## Reticulon-4 receptor (Rtn4r) in Rattus norvegicus [Q99M75]

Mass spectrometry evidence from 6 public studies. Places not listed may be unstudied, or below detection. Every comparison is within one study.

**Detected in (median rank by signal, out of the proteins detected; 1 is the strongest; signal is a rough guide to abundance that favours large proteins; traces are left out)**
• frontal cortex | rank 1500 of 4800 (1 study)
• urine | rank 1100 of 1900 (1 study)
• hippocampus | rank 3300 of 8000 (3 studies, 2900 to 4700)

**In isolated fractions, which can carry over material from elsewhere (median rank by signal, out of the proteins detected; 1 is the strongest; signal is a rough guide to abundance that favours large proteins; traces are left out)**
• cortical neurons, cell surface | rank 130 of 830 (1 study)